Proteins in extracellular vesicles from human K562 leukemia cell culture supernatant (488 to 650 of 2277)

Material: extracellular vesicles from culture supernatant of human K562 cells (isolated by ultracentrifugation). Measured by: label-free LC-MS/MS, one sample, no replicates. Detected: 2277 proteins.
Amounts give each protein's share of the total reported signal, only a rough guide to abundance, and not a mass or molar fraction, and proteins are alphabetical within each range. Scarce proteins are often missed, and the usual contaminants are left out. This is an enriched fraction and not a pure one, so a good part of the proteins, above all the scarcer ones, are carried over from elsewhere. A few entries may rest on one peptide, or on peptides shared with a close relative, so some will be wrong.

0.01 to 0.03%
gene	protein_id	usual_location
ABCA10	Q8WWZ4	membrane
ABCA13	Q86UQ4	cytoplasmic vesicle membrane
ABL2	P42684	cytoplasm and cytoskeleton
ACP3	P15309	secreted and cell membrane
ACTN2	P35609	cytoplasm and myofibril
ACTR1A	P61163	cytoplasm and cytoskeleton
ALDH16A1	Q8IZ83	
ALDH1A2	O94788	cytoplasm
APRT	P07741	cytoplasm
ARL8B	Q9NVJ2	late endosome membrane and lysosome
BAIAP2	Q9UQB8	cytoplasm and membrane
BLVRA	P53004	cytoplasm and cytosol
CAPZA1	P52907	cytoplasm and cytoskeleton
CD55	P08174	cell membrane and secreted
CDK1	P06493	nucleus and cytoplasm
CEMIP2	Q9UHN6	cell membrane
CHMP4C	Q96CF2	cytoplasm and cytosol
CKB	P12277	cytoplasm and cytosol
CNOT1	A5YKK6	cytoplasm and p-body
COTL1	Q14019	cytoplasm and cytoskeleton
CPD	O75976	cell membrane
CTSD	P07339	lysosome and melanosome
CYBRD1	Q53TN4	cell membrane and apical cell membrane
DDX21	Q9NR30	nucleus and nucleolus
DNAH8	Q96JB1	cytoplasm and cytoskeleton
DNAJA1	P31689	membrane and cytoplasm
DOCK2	Q92608	endomembrane system and cytoplasm
EEF1D	P29692	nucleus
EIF3B	P55884	cytoplasm and stress granule
EIF4A3	P38919	nucleus and cytoplasm
EIF4H	Q15056	cytoplasm and perinuclear region
FARSB	Q9NSD9	cytoplasm
FBL	P22087	nucleus and nucleolus
FLII	Q13045	nucleus and cytoplasm
GAK	O14976	cytoplasm and perinuclear region
GFPT1	Q06210	
GNAI2	P04899	cytoplasm and cytoskeleton
GPI	P06744	cytoplasm and secreted
GPRC5C	Q9NQ84	cell membrane and cytoplasmic vesicle membrane
GSTP1	P09211	cytoplasm and mitochondrion
HNRNPA1	P09651	nucleus and cytoplasm
HNRNPA2B1	P22626	nucleus and nucleoplasm
HNRNPM	P52272	nucleus and nucleolus
HSPB1	P04792	cytoplasm and nucleus
HSPD1	P10809	mitochondrion
HSPG2	P98160	secreted and extracellular space
IGF2BP1	Q9NZI8	nucleus and cytoplasm
ILF3	Q12906	nucleus and nucleolus
KIF5B	P33176	cytoplasm and cytoskeleton
LAMA3	Q16787	secreted and extracellular space
LGALS7	P47929	cytoplasm and nucleus
MAP1LC3B	Q9GZQ8	cytoplasmic vesicle and autophagosome membrane
MARCKS	P29966	cell membrane and cytoplasm
MARS1	P56192	cytoplasm and cytosol
MBLAC2	Q68D91	endoplasmic reticulum and cell membrane
MDH1	P40925	cytoplasm and cytosol
MOB1B	Q7L9L4	cytoplasm and nucleus
NAA10	P41227	cytoplasm and nucleus
NANS	Q9NR45	
NAPA	P54920	cell membrane
NECTIN2	Q92692	cell membrane
NOP56	O00567	nucleus and nucleolus
NOP58	Q9Y2X3	nucleus and nucleolus
NOSTRIN	Q8IVI9	cell membrane and cytoplasmic vesicle
NPEPPS	P55786	cytoplasm and cytosol
NUP188	Q5SRE5	nucleus and nuclear pore complex
PALS2	Q9NZW5	membrane
PARK7	Q99497	cell membrane and cytoplasm
PCBP3	P57721	cytoplasm
PCYT2	Q99447	
PDAP1	Q13442	
PEBP1	P30086	cytoplasm
PLSCR3	Q9NRY6	mitochondrion and nucleus
POLD1	P28340	nucleus
PRDX2	P32119	cytoplasm
PRDX6	P30041	cytoplasm and lysosome
PRKCA	P17252	cytoplasm and cell membrane
PSMA4	P25789	cytoplasm and nucleus
PSMA6	P60900	cytoplasm and nucleus
PSMB6	P28072	cytoplasm and nucleus
PSMC3	P17980	cytoplasm and nucleus
PSMC6	P62333	cytoplasm and nucleus
PSMD5	Q16401	
PSMD7	P51665	
QARS1	P47897	cytoplasm and cytosol
RAB13	P51153	cell membrane and cytoplasmic vesicle membrane
RAD50	Q92878	nucleus and chromosome
RAP2A	P10114	midbody and cell projection
RAP2B	P61225	recycling endosome membrane
ROCK2	O75116	cytoplasm and cell membrane
RPS15	P62841	cytoplasm
RRAS	P10301	cell membrane
S100A8	P05109	secreted and cytoplasm
SCRIB	Q14160	cell membrane and cell junction
SEC16A	O15027	endoplasmic reticulum and Golgi
SEPTIN2	Q15019	cytoplasm and cytoskeleton
SLC12A2	P55011	basolateral cell membrane
SLC35F2	Q8IXU6	membrane
SLMAP	Q14BN4	cell membrane and sarcolemma
SNAP29	O95721	cytoplasm and Golgi
SNX2	O60749	early endosome membrane and cell projection
SPNS1	Q9H2V7	lysosome and mitochondrion
SRP68	Q9UHB9	cytoplasm and nucleus
STXBP5	Q5T5C0	cytoplasm and cell membrane
SYNCRIP	O60506	cytoplasm and microsome
TFR2	Q9UP52	cell membrane and cytoplasm
TNPO3	Q9Y5L0	nucleus and cytoplasm
TPP2	P29144	cytoplasm and nucleus
TUBA4A	P68366	cytoplasm and cytoskeleton
UBE2M	P61081	
USO1	O60763	cytoplasm and cytosol
USP9X	Q93008	cytoplasm and cytosol
WARS1	P23381	cytoplasm
YIPF6	Q96EC8	Golgi

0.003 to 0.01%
symbol	accession	usual_location
ACTR3	P61158	cytoplasm and cytoskeleton
ADGRE5	P48960	cell membrane and secreted
ANTXR2	P58335	cell membrane and endoplasmic reticulum
CACYBP	Q9HB71	nucleus and cytoplasm
CAND1	Q86VP6	cytoplasm and nucleus
CBX3	Q13185	nucleus
CDC37	Q16543	cytoplasm
CLCN3	P51790	early endosome membrane and late endosome membrane
CYCS	P99999	mitochondrion
DCTN1	Q14203	cytoplasm and cytoskeleton
DDX39A	O00148	nucleus and cytoplasm
DDX3X	O00571	cell membrane and nucleus
EIF4E	P06730	cytoplasm and p-body
EIF5B	O60841	cytoplasm
EPS15	P42566	cytoplasm and cell membrane
GAPVD1	Q14C86	membrane and endosome
GCN1	Q92616	cytoplasm
GYPC	P04921	cell membrane
HEPH	Q9BQS7	basolateral cell membrane
HNRNPL	P14866	nucleus and nucleoplasm
IMPDH2	P12268	cytoplasm and nucleus
MCM5	P33992	nucleus and chromosome
MDH2	P40926	mitochondrion
MYH14	Q7Z406	
NAMPT	P43490	nucleus and cytoplasm
NIBAN1	Q9BZQ8	cytoplasm and membrane
NIBAN2	Q96TA1	cytoplasm and cytosol
PFAS	O15067	cytoplasm
PGRMC1	O00264	microsome membrane and smooth endoplasmic reticulum membrane
PPP1CA	P62136	cytoplasm and nucleus
PPP4C	P60510	cytoplasm and nucleus
PRRX2	Q99811	nucleus
PSMD13	Q9UNM6	
QDPR	P09417	
RGPD1	P0DJD0	
RPL29	P47914	cytoplasm
RPN1	P04843	endoplasmic reticulum and melanosome
SARS1	P49591	cytoplasm and nucleus
SEC31A	O94979	cytoplasm and cytoplasmic vesicle
SERPINB1	P30740	secreted and cytoplasm
SERPINF1	P36955	secreted and melanosome
SLC12A7	Q9Y666	cell membrane
SLC44A2	Q8IWA5	cell membrane and mitochondrion
SMARCA5	O60264	nucleus and chromosome
SNRPD2	P62316	cytoplasm and cytosol
STAM2	O75886	cytoplasm and early endosome membrane
STXBP1	P61764	cytoplasm and cytosol
TOP2A	P11388	cytoplasm and nucleus
VASP	P50552	cytoplasm and cytoskeleton